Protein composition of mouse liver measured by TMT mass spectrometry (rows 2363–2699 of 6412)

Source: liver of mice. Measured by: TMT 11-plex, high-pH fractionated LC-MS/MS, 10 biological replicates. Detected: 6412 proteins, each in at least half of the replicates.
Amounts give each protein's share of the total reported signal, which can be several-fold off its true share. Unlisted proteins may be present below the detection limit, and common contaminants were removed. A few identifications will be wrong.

Coiled-coil domain-containing protein 6 (Ccdc6): 98 ppm; Uncharacterized aarF domain-containing protein kinase 5 (Adck5): 98 ppm; Large ribosomal subunit protein mL65 (Mrps30): 98 ppm; Putative oxidoreductase GLYR1 (Glyr1): 98 ppm; Phosphatidylinositol 3 kinase, regulatory subunit, polypeptide 4, p150 (Pik3r4): 98 ppm; Protein mono-ADP-ribosyltransferase PARP3 (Parp3): 98 ppm; Protein SCO1 homolog, mitochondrial (Sco1): 98 ppm; Pleckstrin homology domain-containing, family A member 5 (Plekha5): 98 ppm; Nuclear transport factor 2 (Nutf2): 97 ppm; ADP-ribosylation factor GTPase-activating protein 3 (Arfgap3): 97 ppm; Protein disulfide isomerase Creld2 (Creld2): 97 ppm; Nras protein (Nras): 97 ppm; Amine oxidase (Maoa): 97 ppm.
Leukocyte elastase inhibitor (Serpinb9): 97 ppm; Pre-mRNA-splicing factor ISY1 homolog (Isy1): 97 ppm; X-ray repair cross-complementing protein 6 (Xrcc6): 97 ppm; RNA helicase aquarius (Aqr): 97 ppm; Glutathione S-transferase LANCL1 (Lancl1): 96 ppm; NADH dehydrogenase [ubiquinone] 1 beta subcomplex subunit 7 (Ndufb7): 96 ppm; Intercellular adhesion molecule 1 (Icam1): 96 ppm; Endothelial differentiation-related factor 1 (Edf1): 96 ppm; Cadherin 1, isoform CRA_b (Cdh1): 96 ppm; Cyclin-dependent kinase 11B (Cdk11b): 96 ppm; Fascin (Fscn1): 96 ppm; Trafficking protein particle complex subunit 11 (Trappc11): 96 ppm; Na(+)/H(+) exchange regulatory cofactor NHE-RF (Slc9a3r2): 96 ppm.
Guanine nucleotide-exchange factor SEC12 (Preb): 96 ppm; Alpha-1-syntrophin (Snta1): 96 ppm; Carbonic anhydrase 5A, mitochondrial (Ca5a): 96 ppm; Alpha-1-acid glycoprotein 1 (Orm1): 95 ppm; Coagulation factor V (F5): 95 ppm; Flotillin 1 (Flot1): 95 ppm; Uncharacterized protein (Emc8): 95 ppm; Serine/threonine-protein phosphatase PGAM5, mitochondrial (Pgam5): 95 ppm; Dynactin subunit 3 (Dctn3): 95 ppm; DENN domain-containing protein 5B (Dennd5b): 95 ppm; Complement component C8 gamma chain (C8g): 95 ppm; Eukaryotic translation elongation factor 1 epsilon-1 (Eef1e1): 95 ppm; Zinc phosphodiesterase ELAC protein 2 (Elac2): 95 ppm.
Uncharacterized protein (Lipt1): 95 ppm; Pigment epithelium-derived factor (Serpinf1): 95 ppm; Low density lipoprotein receptor adapter protein 1 (Ldlrap1): 95 ppm; Protein Niban 1 (Niban1): 95 ppm; Importin-4 (Ipo4): 95 ppm; N-alpha-acetyltransferase 16, NatA auxiliary subunit (Naa16): 95 ppm; Serum paraoxonase/lactonase 3 (Pon3): 94 ppm; RNA-binding protein with multiple splicing (Rbpms): 94 ppm; Coxsackievirus and adenovirus receptor homolog (Cxadr): 94 ppm; PHD finger-like domain-containing protein 5A (Phf5a): 94 ppm; Four and a half LIM domains protein 1 (Fhl1): 94 ppm; Very-long-chain (3R)-3-hydroxyacyl-CoA dehydratase 3 (Hacd3): 94 ppm; Interferon-gamma-inducible GTPase Ifgga2 protein (Gm4951): 94 ppm.
Membrane-associated progesterone receptor component 2 (Pgrmc2): 94 ppm; PRA1 family protein 3 (Arl6ip5): 94 ppm; NADH dehydrogenase [ubiquinone] 1 alpha subcomplex subunit 11 (Ndufa11): 94 ppm; Syntaxin-5 (Stx5): 94 ppm; Sulfate anion transporter 1 (Slc26a1): 94 ppm; Bcl-2-like protein 13 (Bcl2l13): 94 ppm; Uncharacterized protein (Ctsc): 94 ppm; Desmocollin-2 (Dsc2): 93 ppm; Malignant T-cell-amplified sequence 1 (Mcts1): 93 ppm; Mitochondrial fission 1 protein (Fis1): 93 ppm; Protein arginine methyltransferase NDUFAF7, mitochondrial (Ndufaf7): 93 ppm; Integrin-linked kinase-associated serine/threonine phosphatase 2C (Ilkap): 93 ppm; Eukaryotic translation initiation factor 2D (Eif2d): 93 ppm.
Heterogeneous nuclear ribonucleoprotein D-like (Hnrnpdl): 93 ppm; Cohesin subunit SA-2 (Stag2): 93 ppm; Zinc finger FYVE domain-containing protein 1 (Zfyve1): 93 ppm; Rab interacting lysosomal protein (Rilp): 93 ppm; Quinone oxidoreductase-like protein 1 (Cryzl1): 93 ppm; Kinesin-like protein KIF1C (Kif1c): 93 ppm; Casein kinase II subunit beta (Csnk2b): 93 ppm; F-box only protein 22 (Fbxo22): 93 ppm; Tensin-3 (Tns3): 93 ppm; SH2/SH3 adapter protein Nck1 (Nck1): 93 ppm; Protein FAM98A (Fam98a): 93 ppm; Metaxin-2 (Mtx2): 93 ppm; Cisd3 protein (Cisd3): 92 ppm.
Mitochondrial chaperone BCS1 (Bcs1l): 92 ppm; GRIP1-associated protein 1 (Gripap1): 92 ppm; GPI inositol-deacylase (Pgap1): 92 ppm; E3 ubiquitin-protein ligase HECTD3 (Hectd3): 92 ppm; FHF complex subunit HOOK interacting protein 2A (Fhip2a): 92 ppm; Heat shock protein beta-8 (Hspb8): 92 ppm; Glucose-6-phosphate 1-dehydrogenase (G6pdx): 92 ppm; Glutamine-dependent NAD(+) synthetase (Nadsyn1): 92 ppm; Calcineurin B homologous protein 1 (Chp1): 92 ppm; Transcriptional regulator ATRX (Atrx): 92 ppm; N-alpha-acetyltransferase 35, NatC auxiliary subunit (Naa35): 92 ppm; Transforming protein RhoA (Rhoa): 92 ppm; RAB35, member RAS oncogene family (Rab35): 92 ppm.
SAPS domain family, member 3, isoform CRA_c (Ppp6r3): 92 ppm; Deoxyribonuclease TATDN1 (Tatdn1): 92 ppm; MCG16976, isoform CRA_c (Rpl22l1): 92 ppm; Bifunctional polynucleotide phosphatase/kinase (Pnkp): 92 ppm; Conserved oligomeric Golgi complex subunit 6 (Cog6): 92 ppm; Mannose-6-phosphate isomerase (Mpi): 92 ppm; Proteasome subunit beta type-6 (Psmb6): 91 ppm; Metalloreductase STEAP4 (Steap4): 91 ppm; Phosphoenolpyruvate carboxykinase (Pck2): 91 ppm; PDGFA associated protein 1 (Pdap1): 91 ppm; Uncharacterized protein (Lpgat1): 91 ppm; Serine racemase (Srr): 91 ppm; G-rich sequence factor 1 (Grsf1): 91 ppm.
UMP-CMP kinase 2, mitochondrial (Cmpk2): 91 ppm; Synaptojanin-1 (Synj1): 91 ppm; Intersectin-2 (Itsn2): 91 ppm; Splicing regulator ARVCF (Arvcf): 91 ppm; Sulfotransferase 2A1 (Sult2a1): 91 ppm; Collagen, type IV, alpha 2 (Col4a2): 91 ppm; If kappa light chain (Igkc): 91 ppm; Charged multivesicular body protein 1b (Chmp1b): 91 ppm; 2',5'-phosphodiesterase 12 (Pde12): 91 ppm; OCIA domain-containing protein 2 (Ociad2): 91 ppm; GUGU alpha (Fetub): 90 ppm; Pentatricopeptide repeat-containing protein 2, mitochondrial (Ptcd2): 90 ppm; 45 kDa calcium-binding protein (Sdf4): 90 ppm.
Large ribosomal subunit protein eL38 (Rpl38): 90 ppm; Uncharacterized protein (Fnta): 90 ppm; Uncharacterized protein (Add3): 90 ppm; Vesicle transport protein SEC20 (Bnip1): 90 ppm; Large ribosomal subunit protein mL62 (Mrpl58): 90 ppm; Importin-9 (Ipo9): 90 ppm; Large ribosomal subunit protein uL22m (Mrpl22): 90 ppm; Caveolae-associated protein 2 (Cavin2): 90 ppm; GTP-binding protein SAR1a (Sar1a): 90 ppm; AH receptor-interacting protein (Aip): 90 ppm; Ubiquitin carboxyl-terminal hydrolase 16 (Usp16): 90 ppm; Cleavage and polyadenylation specificity factor subunit 2 (Cpsf2): 90 ppm; Phytanoyl-CoA dioxygenase domain-containing protein 1 (Phyhd1): 90 ppm.
Oxidoreductase NAD-binding domain-containing protein 1 (Oxnad1): 90 ppm; Phosphatidylserine lipase ABHD16A (Abhd16a): 90 ppm; F-box only protein 6 (Fbxo6): 89 ppm; Tial1 cytotoxic granule-associated RNA binding protein-like 1, isoform CRA_c (Tial1): 89 ppm; Protein-glucosylgalactosylhydroxylysine glucosidase (Pgghg): 89 ppm; UV excision repair protein RAD23 homolog A (Rad23a): 89 ppm; Coagulation factor X (F10): 89 ppm; Chloride channel CLIC-like 1, isoform CRA_a (Clcc1): 89 ppm; Trafficking protein particle complex subunit (Trappc3): 89 ppm; KN motif and ankyrin repeat domain-containing protein 2 (Kank2): 89 ppm; Sodium-coupled neutral amino acid transporter 4 (Slc38a4): 89 ppm; Transmembrane 9 superfamily member 4 (Tm9sf4): 89 ppm; Ras-related protein Rab-43 (Rab43): 89 ppm.
Dysferlin (Dysf): 89 ppm; Small ribosomal subunit protein mS34 (Mrps34): 89 ppm; Stomatin-like protein 2, mitochondrial (Stoml2): 88 ppm; Acid phosphatase 1, soluble (Acp1): 88 ppm; ATPase WRNIP1 (Wrnip1): 88 ppm; Uncharacterized protein (Gmppa): 88 ppm; Parafibromin (Cdc73): 88 ppm; N-acetyltransferase 8 (GCN5-related) family member 1 (Nat8f1): 88 ppm; Retinol-binding protein 4 (Rbp4): 88 ppm; Acyl-protein thioesterase 2 (Lypla2): 88 ppm; Mitochondrial import inner membrane translocase subunit Tim10 (Timm10): 88 ppm; N-acetyltransferase ARD1 homolog (S. cerevisiae), isoform CRA_e (Naa10): 88 ppm; E3 ubiquitin-protein ligase RNF123 (Rnf123): 88 ppm.
DnaJ (Hsp40) homolog, subfamily B, member 12, isoform CRA_d (Dnajb12): 88 ppm; Ceramide synthase 2 (Cers2): 88 ppm; Huntingtin (Htt): 87 ppm; FAST kinase domain-containing protein 2, mitochondrial (Fastkd2): 87 ppm; Neutral alpha-glucosidase C (Ganc): 87 ppm; Diphosphomevalonate decarboxylase (Mvd): 87 ppm; Protein S100-A13 (S100a13): 87 ppm; Evolutionarily conserved-signaling intermediate in Toll pathway, mitochondrial (Ecsit): 87 ppm; Mago nashi protein (Magohb): 87 ppm; Carboxypeptidase N subunit 2 (Cpn2): 87 ppm; Inverted formin-2 (Inf2): 87 ppm; UBX domain-containing protein 6 (Ubxn6): 87 ppm; SUMO-conjugating enzyme UBC9 (Ube2i): 87 ppm.
Gstm7 protein (Gstm7): 87 ppm; WD repeat-containing protein 5 (Wdr5): 87 ppm; Valine--tRNA ligase, mitochondrial (Vars2): 87 ppm; Large ribosomal subunit protein uL16m (Mrpl16): 87 ppm; Bis(5'-nucleosyl)-tetraphosphatase [asymmetrical] (Nudt2): 87 ppm; Zinc finger protein 326 (Zfp326): 87 ppm; Glycylpeptide N-tetradecanoyltransferase 2 (Nmt2): 87 ppm; Ubiquitin carboxyl-terminal hydrolase 39 (Usp39): 87 ppm; Large ribosomal subunit protein bL17m (Mrpl17): 87 ppm; Delta(14)-sterol reductase TM7SF2 (Tm7sf2): 87 ppm; Aldose reductase-related protein 2 (Akr1b8): 87 ppm; Disco-interacting protein 2 homolog C (Dip2c): 86 ppm; Rho GTPase-activating protein 42 (Arhgap42): 86 ppm.
E3 ubiquitin-protein ligase RNF14 (Rnf14): 86 ppm; Uncharacterized protein (Ubr2): 86 ppm; Vacuolar protein sorting-associated protein 26B (Vps26b): 86 ppm; Eukaryotic translation initiation factor 3 subunit K (Eif3k): 86 ppm; Thioredoxin domain-containing protein 17 (Txndc17): 86 ppm; Glycogen synthase kinase-3 beta (Gsk3b): 86 ppm; Large proline-rich protein BAG6 (Bag6): 86 ppm; Transmembrane p24-trafficking protein 7 (Tmed7): 86 ppm; Centromere/kinetochore protein zw10 homolog (Zw10): 86 ppm; Striatin (Strn): 85 ppm; RNA helicase (Ddx39): 85 ppm; Translin (Tsn): 85 ppm; Serine/threonine-protein phosphatase 2A activator (Ptpa): 85 ppm.
Brefeldin A-inhibited guanine nucleotide-exchange protein 2 (Arfgef2): 85 ppm; Rab GTPase-activating protein 1 (Rabgap1): 85 ppm; Bridge-like lipid transfer protein family member 3B (Bltp3b): 85 ppm; A-kinase anchor protein 9 (Akap9): 85 ppm; TBC1 domain family member 9B (Tbc1d9b): 85 ppm; Large ribosomal subunit protein uL24m (Mrpl24): 85 ppm; Mitochondrial tRNA-specific 2-thiouridylase 1 (Trmu): 85 ppm; (E3-independent) E2 ubiquitin-conjugating enzyme UBE2O (Ube2o): 85 ppm; Cell growth-regulating nucleolar protein (Lyar): 85 ppm; Ribosomal protein S14 (rps14): 85 ppm; Solute carrier family 25 member 16 (Slc25a16): 85 ppm; Epididymis-specific alpha-mannosidase (Man2b2): 85 ppm; Epithelial splicing regulatory protein 2 (Esrp2): 85 ppm.
Tyrosine-protein kinase (Yes1): 85 ppm; Protein S100-A1 (S100a1): 85 ppm; Small ribosomal subunit protein bS1m (Mrps28): 85 ppm; Luc7-like protein 3 (Luc7l3): 85 ppm; Paraspeckle component 1 (Pspc1): 85 ppm; DNA topoisomerase (Top3b): 85 ppm; Sec24-related gene family, member B (S. cerevisiae) (Sec24b): 85 ppm; Endophilin-B1 (Sh3glb1): 85 ppm; Regulator of nonsense transcripts 2 (Upf2): 85 ppm; Macrophage migration inhibitory factor (Mif): 85 ppm; Phenylalanine--tRNA ligase, mitochondrial (Fars2): 84 ppm; Ganglioside GM2 activator (Gm2a): 84 ppm; Glutamyl-tRNA(Gln) amidotransferase subunit B, mitochondrial (Gatb): 84 ppm.
Uncharacterized protein C6orf132 homolog (Q91Z58): 84 ppm; Protein MEMO1 (Memo1): 84 ppm; Acyl-Coenzyme A dehydrogenase family, member 12 (Acad12): 84 ppm; MKIAA1181 protein (Ergic1): 84 ppm; Complement component 1, r subcomponent (C1ra): 84 ppm; Ras association (RalGDS/AF-6) and pleckstrin homology domains 1 (Raph1): 84 ppm; NIF3-like protein 1 (Nif3l1): 84 ppm; 28S ribosomal protein S10, mitochondrial (Mrps10): 84 ppm; Thyroid hormone responsive SPOT14 homolog (Rattus), isoform CRA_c (Thrsp): 84 ppm; Glycine cleavage system H protein, mitochondrial (Gcsh): 84 ppm; Major urinary protein 11 (Mup11): 84 ppm; Sterol O-acyltransferase 2 (Soat2): 84 ppm; RAF proto-oncogene serine/threonine-protein kinase (Raf1): 84 ppm.
Uncharacterized protein (Ralb): 84 ppm; Sorting nexin-7 (Snx7): 83 ppm; G1p2 protein (Isg15): 83 ppm; Collagen alpha-2(I) chain (Col1a2): 83 ppm; Lipolysis-stimulated lipoprotein receptor (Lsr): 83 ppm; MMS19 nucleotide excision repair protein homolog (Mms19): 83 ppm; Large ribosomal subunit protein bL28m (Mrpl28): 83 ppm; ATP-dependent RNA helicase DDX18 (Ddx18): 83 ppm; Akap2 protein (Pakap): 83 ppm; Multiple coagulation factor deficiency 2 isoform 1 (Mcfd2): 83 ppm; Casp7 protein (Casp7): 83 ppm; Synaptosomal-associated protein 29 (Snap29): 83 ppm; Extracellular matrix protein (Q9QX30): 83 ppm.
HEAT repeat-containing 1 (Heatr1): 83 ppm; Protein pelota homolog (Pelo): 83 ppm; Methionine adenosyltransferase 2 subunit beta (Mat2b): 83 ppm; Protein mono-ADP-ribosyltransferase PARP4 (Parp4): 83 ppm; General transcription factor 3C polypeptide 1 (Gtf3c1): 83 ppm; Glutaredoxin-related protein 5, mitochondrial (Glrx5): 83 ppm; TIP41-like protein (Tiprl): 83 ppm; Cleavage stimulation factor subunit 3 (Cstf3): 83 ppm; Prefoldin subunit 6 (Pfdn6): 83 ppm; Creatine kinase B-type (Ckb): 83 ppm; Phosphatidylinositol 4-phosphate 3-kinase C2 domain-containing subunit alpha (Pik3c2a): 83 ppm; ATP synthase F(0) complex subunit f, mitochondrial (Atp5mf): 83 ppm; Microfibrillar-associated protein 1B (Mfap1b): 82 ppm.
Signal peptidase complex catalytic subunit SEC11 (Sec11a): 82 ppm; Protein archease (Zbtb8os): 82 ppm; Thioredoxin reductase 2, mitochondrial (Txnrd2): 82 ppm; Receptor expression-enhancing protein 6 (Reep6): 82 ppm; Beta-hexosaminidase subunit alpha (Hexa): 82 ppm; Peroxisomal succinyl-coenzyme A thioesterase (Acot4): 82 ppm; Ensconsin (Map7): 82 ppm; Xaa-Pro dipeptidase (Pepd): 82 ppm; CTP synthase 2 (Ctps2): 82 ppm; MICOS complex subunit MIC13 (Micos13): 82 ppm; Polypeptide N-acetylgalactosaminyltransferase (Galnt2): 82 ppm; DnaJ homolog subfamily C member 2 (Dnajc2): 82 ppm; Conserved oligomeric Golgi complex subunit 3 (Cog3): 82 ppm.
Guanylate kinase (Guk1): 82 ppm; Alanine--tRNA ligase, mitochondrial (Aars2): 82 ppm; Rap1 GTPase-GDP dissociation stimulator 1 (Rap1gds1): 82 ppm; Phosphodiesterase (Gm45837): 82 ppm; tRNA pseudouridine synthase Pus10 (Pus10): 82 ppm; Chloride intracellular channel protein (Clic1): 82 ppm; Aspartate--tRNA ligase, mitochondrial (Dars2): 81 ppm; Uncharacterized protein (Ppp2r5a): 81 ppm; Ribosome assembly factor mrt4 (Mrto4): 81 ppm; Depdc6-001 (Deptor): 81 ppm; Endoplasmic reticulum-Golgi intermediate compartment protein 3 (Ergic3): 81 ppm; Guanylate-binding protein 9 (Gbp9): 81 ppm; tRNA (adenine(58)-N(1))-methyltransferase non-catalytic subunit TRM6 (Trmt6): 81 ppm.
Uncharacterized protein (Vps18): 81 ppm; Small ribosomal subunit protein mS26 (Mrps26): 81 ppm; NmrA-like family domain-containing protein 1 (Nmral1): 81 ppm; Transcription factor BTF3 (Btf3l4): 81 ppm; Uncharacterized protein (Oxa1l): 81 ppm; Quinone oxidoreductase-like protein 2 (Cryzl2): 81 ppm; Uncharacterized protein (Xab2): 81 ppm; Plasma protease C1 inhibitor (Serping1): 81 ppm; GTP-binding protein 1 (Gtpbp1): 81 ppm; Solute carrier organic anion transporter family member (Slco2b1): 81 ppm; Cysteine-rich protein 2 (Crip2): 81 ppm; Nuclear pore complex protein Nup160 (Nup160): 80 ppm; Uncharacterized protein (Csnk2a2): 80 ppm.
Nucleoporin p58/p45 (Nup58): 80 ppm; Trafficking protein particle complex subunit 6B (Trappc6b): 80 ppm; SET translocation (Set): 80 ppm; MKIAA0666 protein (Daam1): 80 ppm; Xaa-Pro aminopeptidase 3 (Xpnpep3): 80 ppm; Splicing factor 3A subunit 2 (Sf3a2): 80 ppm; HCLS1-binding protein 3 (Hs1bp3): 80 ppm; BolA-like protein 1 (Bola1): 80 ppm; RNA-binding protein EWS (Ewsr1): 80 ppm; Prefoldin subunit 2 (Pfdn2): 80 ppm; Interferon-inducible double-stranded RNA-dependent protein kinase activator A (Prkra): 80 ppm; Acylphosphatase (Acyp1): 80 ppm; Signal transducer and activator of transcription (Stat2): 80 ppm.
Rab3 GTPase-activating protein catalytic subunit (Rab3gap1): 79 ppm; Nuclear pore complex protein Nup214 (Nup214): 79 ppm; Serine/threonine-protein kinase 4 (Stk4): 79 ppm; LLGL scribble cell polarity complex component 2 (Llgl2): 79 ppm; NADH dehydrogenase [ubiquinone] 1 alpha subcomplex assembly factor 3 (Ndufaf3): 79 ppm; Translocation protein SEC62 (Sec62): 79 ppm; InaD-like (Drosophila) (Patj): 79 ppm; Uncharacterized protein (Ifit1): 79 ppm; N-acylneuraminate-9-phosphatase (Nanp): 79 ppm; mRNA export factor (Rae1): 79 ppm; Large ribosomal subunit protein mL38 (Mrpl38): 79 ppm; Solute carrier family 2, facilitated glucose transporter member 9 (Slc2a9): 79 ppm; Calcium uniporter protein, mitochondrial (Mcu): 79 ppm.
Peroxiredoxin-4 (Prdx4): 79 ppm; Mitochondrial adenyl nucleotide antiporter SLC25A25 (Slc25a25): 79 ppm; Programmed cell death protein 6 (Pdcd6): 79 ppm; UDP-glucuronosyltransferase 1A6 (Ugt1a6): 79 ppm; Mannan-binding lectin serine protease 1 (Masp1): 79 ppm; Lysophospholipase-like protein 1 (Lyplal1): 79 ppm; Spastin (Spast): 79 ppm; UDP-glucuronosyltransferase (Ugt1a5): 79 ppm; Beta-arrestin-1 (Arrb1): 79 ppm; BRCA2 and CDKN1A-interacting protein (Bccip): 78 ppm; Serine/threonine-protein kinase Nek7 (Nek7): 78 ppm; Required for meiotic nuclear division protein 1 homolog (Rmnd1): 78 ppm.